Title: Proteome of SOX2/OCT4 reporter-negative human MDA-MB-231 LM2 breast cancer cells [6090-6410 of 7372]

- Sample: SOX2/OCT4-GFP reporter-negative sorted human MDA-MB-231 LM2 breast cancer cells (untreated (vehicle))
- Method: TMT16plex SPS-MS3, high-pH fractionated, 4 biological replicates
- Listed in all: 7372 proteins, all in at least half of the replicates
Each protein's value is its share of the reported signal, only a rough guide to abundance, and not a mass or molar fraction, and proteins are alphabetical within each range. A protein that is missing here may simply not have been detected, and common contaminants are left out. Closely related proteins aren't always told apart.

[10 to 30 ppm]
symbol	protein name
A0A384NL93	Epididymis secretory sperm binding protein
A0A3B3ITR4	Krev interaction trapped protein 1
A0A3B3ITX4	Uncharacterized protein
ABRACL	Costars family protein ABRACL
ABTB1	Ankyrin repeat and BTB/POZ domain-containing protein 1
ADAM15	cDNA FLJ53336, highly similar to ADAM 15
ADGRL2	Adhesion G protein-coupled receptor L2
ADISSP	Adipose-secreted signaling protein
ALG13	Putative bifunctional UDP-N-acetylglucosamine transferase and deubiquitinase ALG13
ANKH	Mineralization regulator ANKH
ANKRD16	Ankyrin repeat domain-containing protein 16
ANKS6	Ankyrin repeat and SAM domain-containing protein 6
AP3B2	AP-3 complex subunit beta-2
AP5M1	AP-5 complex subunit mu-1
APBA3	Amyloid-beta A4 precursor protein-binding family A member 3
ARHGEF40	ARHGEF40
ARL4C	ADP-ribosylation factor-like protein 4C
ARMC5	cDNA FLJ56625, highly similar to Mus musculus armadillo repeat containing 5 (Armc5), mRNA
ASB2	Ankyrin repeat and SOCS box-containing 2, isoform CRA_c
ATAD5	ATPase family AAA domain-containing protein 5
ATF7	cDNA, FLJ94063, highly similar to Homo sapiens activating transcription factor 7 (ATF7), mRNA
ATG12	Ubiquitin-like protein ATG12
ATP2B3	Calcium-transporting ATPase
ATP5F1EP2	ATP synthase subunit epsilon-like protein, mitochondrial
ATXN1L	Ataxin-1-like
ATXN7L3	Ataxin-7-like protein 3
B4GALT5	Beta-1,4-galactosyltransferase 5
BAK1	cDNA FLJ56706, highly similar to Bcl-2 homologous antagonist/killer
BBS1	BBSome complex member BBS1
BICRA	BRD4-interacting chromatin-remodeling complex-associated protein
BIRC3	Baculoviral IAP repeat-containing protein 3
BRF1	Transcription factor IIIB 90 kDa subunit
BRMS1	Breast cancer metastasis-suppressor 1
BTN3A2	Butyrophilin subfamily 3 member A2
C10orf2	Mitochondrial twinkle protein
C17orf70	Fanconi anemia core complex 100 kDa subunit
C18orf32	UPF0729 protein C18orf32
C19orf53	Leydig cell tumor 10 kDa protein homolog
C1orf43	Uncharacterized protein C1orf43
C2CD2	C2 domain-containing protein 2
C2CD2L	Phospholipid transfer protein C2CD2L
C2orf49	Ashwin
C8orf33	UPF0488 protein C8orf33
C9orf40	Uncharacterized protein C9orf40
CA12	Carbonic anhydrase 12
CACNA2D1	Voltage-dependent calcium channel subunit alpha-2/delta-1
CAMK1D	Calcium/calmodulin-dependent protein kinase type 1D
CARD8	Caspase recruitment domain-containing protein 8
CARHSP1	Calcium-regulated heat-stable protein 1
CARMIL1	F-actin-uncapping protein LRRC16A
CBX4	Chromobox homolog 4 (Pc class homolog, Drosophila), isoform CRA_a
CCDC175	Coiled-coil domain-containing protein 175
CCNT2	Cyclin-T2
CD58	CD58 protein
CDA	Cytidine deaminase
CDKN2AIPNL	CDKN2AIP N-terminal-like protein
CDR2	Cerebellar degeneration-related protein 2
CEP72	Centrosomal protein of 72 kDa
CEP76	Centrosomal protein of 76 kDa
CEP78	Centrosomal protein of 78 kDa
CERK	Ceramide kinase, isoform CRA_b
CHD7	Chromodomain helicase DNA binding protein 7, isoform CRA_a
COA1	Cytochrome c oxidase assembly factor 1 homolog
COA5	Cytochrome c oxidase assembly factor 5
COBLL1	Cordon-bleu protein-like 1
COL4A1	Collagen alpha-1(IV) chain
COMMD1	COMM domain-containing protein 1
COMTD1	Catechol O-methyltransferase domain-containing protein 1
COQ9	Ubiquinone biosynthesis protein COQ9, mitochondrial
CORO1A	Coronin
COX15	Heme A synthase COX15
CRIP2	Cysteine-rich protein 2
CRIPT	Cysteine-rich PDZ-binding protein
CSF2RA	Granulocyte-macrophage colony-stimulating factor receptor subunit alpha
CSNK1E	Casein kinase I isoform epsilon
CST1	Cystatin-SN
CTAGE1	CTAGE1 protein
CTSZ	Cathepsin Z
CXCL1	Growth-regulated alpha protein
CYP2U1	cDNA FLJ75600, highly similar to Homo sapiens cytochrome P450, family 2, subfamily U, polypeptide 1(CYP2U1), mRNA
DAB2IP	Disabled homolog 2-interacting protein
DCP1B	mRNA-decapping enzyme 1B
DCXR	Dicarbonyl/L-xylulose reductase, isoform CRA_b
DENND1A	DENN domain-containing protein 1A
DENND6A	Protein DENND6A
DEPDC1B	DEPDC1B
DERL2	Derlin-2
DGKZ	Diacylglycerol kinase
DGLUCY	D-glutamate cyclase, mitochondrial
DHDDS	Dehydrodolichyl diphosphate synthase complex subunit DHDDS
DOM3Z	Dom-3 homolog Z (C. elegans), isoform CRA_b
DOT1L	Histone-lysine N-methyltransferase, H3 lysine-79 specific
DPP7	Dipeptidyl peptidase 2
DUS2	Dihydrouridine synthase 2-like, SMM1 homolog (S. cerevisiae), isoform CRA_a
EAF1	ELL-associated factor 1
EEIG2	EEIG family member 2
EIF2AK1	cDNA FLJ58724, highly similar to Eukaryotic translation initiation factor2-alpha kinase 1
ELF2	ETS-related transcription factor Elf-2
ELK3	ETS domain-containing protein Elk-3
ELOC	Elongin-C
EMC4	ER membrane protein complex subunit 4
EMC9	ER membrane protein complex subunit 9
EME1	Structure-specific endonuclease subunit EME1
EPHA5	Ephrin type-A receptor 5
ERF	cDNA FLJ54385, highly similar to ETS domain-containing transcription factor ERF
ERMP1	Endoplasmic reticulum metallopeptidase 1
EXO1	Exonuclease 1
FAM107B	Protein FAM107B
FAM135A	Protein FAM135A
FAM13A	Protein FAM13A
FAM76B	Protein FAM76B
FBXL19	F-box/LRR-repeat protein 19
FCHSD2	F-BAR and double SH3 domains protein 2
FDX2	Ferredoxin-2, mitochondrial
FGD1	FGD1
FMO3	Flavin-containing monooxygenase
FN3K	Fructosamine-3-kinase
FOXJ2	Forkhead box protein J2
FOXRED1	FAD-dependent oxidoreductase domain-containing protein 1
FUNDC1	FUN14 domain-containing protein 1
FYN	Tyrosine-protein kinase Fyn
GALNS	N-acetylgalactosamine-6-sulfatase
GDPD1	Lysophospholipase D GDPD1
GK	Glycerol kinase
GLUL	Glutamine synthetase
GMEB2	Glucocorticoid modulatory element-binding protein 2
GNPTAB	N-acetylglucosamine-1-phosphotransferase subunits alpha/beta
GPT2	Glutamic pyruvate transaminase (Alanine aminotransferase) 2, isoform CRA_b
HEMK2	Methyltransferase HEMK2
HERPUD1	cDNA FLJ54200, highly similar to Homocysteine-responsive endoplasmic reticulum-resident ubiquitin-like domain member 1protein
HMGXB4	HMGXB4 protein
ICA1	Islet cell autoantigen 1
IGF1R	Tyrosine-protein kinase receptor
INO80D	INO80 complex subunit D
INO80E	INO80 complex subunit E
INPP5B	Type II inositol 1,4,5-trisphosphate 5-phosphatase
IRAK3	cDNA, FLJ94700, highly similar to Homo sapiens interleukin-1 receptor-associated kinase 3 (IRAK3), mRNA
IRF3	Interferon regulatory factor 3, isoform CRA_a
IRF9	Interferon regulatory factor 9
ITGB1BP1	Integrin beta-1-binding protein 1
JUNB	Jun B proto-oncogene
KAT6A	Histone acetyltransferase KAT6A
KBTBD2	Kelch repeat and BTB (POZ) domain containing 2
KDM2B	Lysine-specific demethylase 2B
KDM6A	UTX protein
KLF5	cDNA FLJ60663, highly similar to Krueppel-like factor 5
KLHDC3	Kelch domain-containing protein 3
KLHL20	Kelch-like 20 (Drosophila), isoform CRA_b
KSR1	Kinase suppressor of Ras 1
L2HGDH	cDNA FLJ76725, highly similar to Homo sapiens L-2-hydroxyglutarate dehydrogenase (L2HGDH), mRNA
LAPTM4A	Lysosomal-associated transmembrane protein 4A
LAPTM5	Lysosomal-associated transmembrane protein 5
LARP1B	La-related protein 1B
LENG9	Leukocyte receptor cluster member 9
LGALSL	Galectin-related protein
LHPP	Phospholysine phosphohistidine inorganic pyrophosphate phosphatase
LOC391322	D-dopachrome tautomerase 3
LYPLAL1	Lysophospholipase-like protein 1
MAN1A1	Mannosyl-oligosaccharide 1,2-alpha-mannosidase IA
MAOA	Amine oxidase
MAP2K6	Mitogen-activated protein kinase kinase 6
MAPK13	Mitogen-activated protein kinase 13
MARCHF5	E3 ubiquitin-protein ligase MARCHF5
MAZ	Myc-associated zinc finger protein
MBOAT1	Membrane-bound glycerophospholipid O-acyltransferase 1
MCUR1	Mitochondrial calcium uniporter regulator 1
MECOM	Histone-lysine N-methyltransferase MECOM
MED22	Mediator of RNA polymerase II transcription subunit 22
METTL7A	Methyltransferase-like protein 7A
MGAT5	Alpha-1,6-mannosylglycoprotein 6-beta-N-acetylglucosaminyltransferase A
MIGA1	Mitoguardin 1
MITD1	MIT domain-containing protein 1
MLF2	MLF2 protein
MON1A	Vacuolar fusion protein MON1 homolog A
MRPL17	Large ribosomal subunit protein bL17m
MRPL21	Large ribosomal subunit protein bL21m
MRPL32	Mitochondrial ribosomal protein L32
MRPS16	Small ribosomal subunit protein bS16m
MRPS18A	39S ribosomal protein S18a, mitochondrial
MRPS18C	Mitochondrial ribosomal protein S18C, isoform CRA_b
MRPS21	Small ribosomal subunit protein bS21m
MRRF	Mitochondrial ribosome recycling factor, isoform CRA_a
MSANTD4	Myb/SANT-like DNA-binding domain-containing protein 4
MT1L	Metallothionein-1L
MTFR2	Mitochondrial fission regulator 2
MTG1	Mitochondrial GTPase 1
MTSS2	Protein MTSS 2
MYO9A	Unconventional myosin-IXa
NAF1	H/ACA ribonucleoprotein complex non-core subunit NAF1
NAGA	Alpha-N-acetylgalactosaminidase
NARF	Nuclear prelamin A recognition factor
NDFIP1	NEDD4 family-interacting protein 1
NDUFA11	NADH dehydrogenase [ubiquinone] 1 alpha subcomplex subunit 11
NEIL2	Endonuclease 8-like 2
NPRL2	GATOR1 complex protein NPRL2
NSD1	Histone-lysine N-methyltransferase, H3 lysine-36 specific
ORAI1	Uncharacterized protein
PABIR1	PPP2R1A-PPP2R2A-interacting phosphatase regulator 1
PARP9	cDNA FLJ54723, highly similar to Poly (ADP-ribose) polymerase 9
PCDHB13	Protocadherin beta-13
PCDHB2	Protocadherin beta-2
PIP4P2	Type 2 phosphatidylinositol 4,5-bisphosphate 4-phosphatase
PITX1	Pituitary homeobox 1
PLAAT3	Phospholipase A and acyltransferase 3
PLCB4	1-phosphatidylinositol 4,5-bisphosphate phosphodiesterase beta-4
PLPP2	Phospholipid phosphatase 2
PLXNA2	Plexin-A2
PNMA1	PNMA1 protein
POGK	Pogo transposable element with KRAB domain, isoform CRA_a
POP7	Ribonuclease P protein subunit p20
PPP1R3G	Protein phosphatase 1 regulatory subunit 3G
PRCP	cDNA FLJ57232, highly similar to Lysosomal Pro-X carboxypeptidase (EC3.4.16.2)
PRDM10	PR domain zinc finger protein 10
PRKCZ	Protein kinase C zeta type
PRR3	cDNA FLJ90050 fis, clone HEMBA1002524, highly similar to Proline-rich protein 3
PRR5L	cDNA FLJ30480 fis, clone BRAWH1000174, moderately similar to Rho-GTPase-activating protein 8
PRUNE1	Exopolyphosphatase PRUNE1
PSMB9	Proteasome subunit beta
PSMF1	Proteasome inhibitor PI31 subunit
PXMP2	Peroxisomal membrane protein 2
PXMP4	Peroxisomal membrane protein 4
Q9H3B0	PRO2051
Q9UMZ1	Prothymosin a14
RAB38	Rab-related GTP-binding protein
RAD54L2	Helicase ARIP4
RCAN3	Calcipressin-3
REL	cDNA FLJ59223, highly similar to C-Rel proto-oncogene protein
RILPL2	RILP-like protein 2
RIT1	GTP-binding protein Rit1
RNF13	E3 ubiquitin-protein ligase RNF13
RNF7	cDNA, FLJ92255, highly similar to Homo sapiens ring finger protein 7 (RNF7), mRNA
ROBO4	Roundabout homolog 4
RPS27L	Ribosomal protein eS27-like
RTKN	Rhotekin
RYBP	RING1 and YY1-binding protein
S100A2	Protein S100-A2
S100A4	Protein S100-A4
SAMD8	Sphingomyelin synthase-related protein 1
SCO1	Protein SCO1 homolog, mitochondrial
SCRN2	Secernin-2
SECTM1	cDNA FLJ77863, highly similar to Homo sapiens secreted and transmembrane 1 (SECTM1), mRNA
SENP2	cDNA FLJ54905, highly similar to Sentrin-specific protease 2
SENP7	Sentrin-specific protease 7
SEPSECS	O-phosphoseryl-tRNA(Sec) selenium transferase
SGF29	SAGA-associated factor 29
SHC3	SHC-transforming protein 3
SHFL	Shiftless antiviral inhibitor of ribosomal frameshifting protein
SHKBP1	cDNA, FLJ93157, highly similar to Homo sapiens SH3KBP1 binding protein 1 (SHKBP1), mRNA
SKP2	S-phase kinase-associated protein 2
SLAIN1	SLAIN motif-containing protein 1
SLC25A19	Solute carrier family 25 (Mitochondrial deoxynucleotide carrier), member 19, isoform CRA_a
SLC27A1	Long-chain fatty acid transport protein 1
SLC2A3	Solute carrier family 2, facilitated glucose transporter member 3
SLC35A5	UDP-sugar transporter protein SLC35A5
SLC37A2	Glucose-6-phosphate exchanger SLC37A2
SLC39A1	SLC39A1 protein
SLC9A7	Sodium/hydrogen exchanger
SNX13	Sorting nexin 13
SNX25	cDNA FLJ38342 fis, clone FCBBF3028188, highly similar to Homo sapiens sorting nexin 25 (SNX25), mRNA
SOD3	Superoxide dismutase
SP2	Transcription factor Sp2
SPIRE1	Protein spire homolog 1
SPOP	Speckle-type POZ protein
SPRTN	DNA-dependent metalloprotease SPRTN
ST8SIA4	CMP-N-acetylneuraminate-poly-alpha-2,8-sialyltransferase
STARD3NL	STARD3 N-terminal-like protein
STEAP2	Metalloreductase STEAP2
STX1A	Syntaxin-1A
SVBP	Small vasohibin-binding protein
SVIP	Small VCP/p97-interacting protein
SWI5	DNA repair protein SWI5 homolog
TATDN3	Deoxyribonuclease TATDN3
TBPL1	TATA box-binding protein-like 1
TCEA3	Transcription elongation factor A protein 3
TEAD1	Transcriptional enhancer factor TEF-1
TEX30	Testis-expressed protein 30
TFPI2	Tissue factor pathway inhibitor 2
TFPT	TCF3 (E2A) fusion partner (In childhood Leukemia), isoform CRA_c
TINF2	cDNA FLJ53728, highly similar to TERF1-interacting nuclear factor 2
TLR3	TLR3 protein
TMEM126B	Complex I assembly factor TMEM126B, mitochondrial
TMEM167A	Protein kish-A
TMEM175	Endosomal/lysosomal proton channel TMEM175
TMEM192	Transmembrane protein 192
TMEM201	Transmembrane protein 201
TMEM9B	Transmembrane protein 9B
TNFRSF1A	Tumor necrosis factor receptor superfamily member 1A
TNIP2	TNFAIP3-interacting protein 2
TNK2	Uncharacterized protein
TPRN	Taperin
TRAF7	cDNA FLJ33305 fis, clone BNGH42003529, highly similar to E3 ubiquitin protein ligase TRAF7
TRPS1	Zinc finger transcription factor Trps1
TSEN54	tRNA-splicing endonuclease subunit Sen54
TSPAN3	Tetraspanin-3
TSTD2	Thiosulfate sulfurtransferase/rhodanese-like domain-containing protein 2
TWSG1	Twisted gastrulation protein homolog 1
TXNL4B	Thioredoxin-like protein 4B
UBE2E2	Ubiquitin-conjugating enzyme E2E 2 (UBC4/5 homolog, yeast), isoform CRA_a
UBE2W	Ubiquitin-conjugating enzyme E2 W
UQCC2	Ubiquinol-cytochrome-c reductase complex assembly factor 2
USP6NL	USP6 N-terminal-like protein
VMP1	Vacuole membrane protein 1
VSNL1	Visinin-like protein 1
WASH6P	Actin nucleation promoting factor
WDFY2	WD repeat and FYVE domain-containing protein 2
WDR35	WD repeat-containing protein 35
WDR4	tRNA (guanine-N(7)-)-methyltransferase non-catalytic subunit WDR4
WDYHV1	Chromosome 8 open reading frame 32, isoform CRA_a
WRN	Bifunctional 3'-5' exonuclease/ATP-dependent helicase WRN
WWC2	Protein WWC2
XPNPEP3	Xaa-Pro aminopeptidase 3
ZBED6	Zinc finger BED domain-containing protein 6
ZFYVE27	Protrudin
ZNF184	Zinc finger protein 184
ZNF573	Zinc finger protein 573
ZNF579	Zinc finger protein 579
ZNF644	ZNF644 protein
ZNF787	Zinc finger protein 787
ZSCAN18	Zinc finger and SCAN domain-containing protein 18
ZSWIM6	Zinc finger SWIM domain-containing protein 6
ZSWIM9	Uncharacterized protein ZSWIM9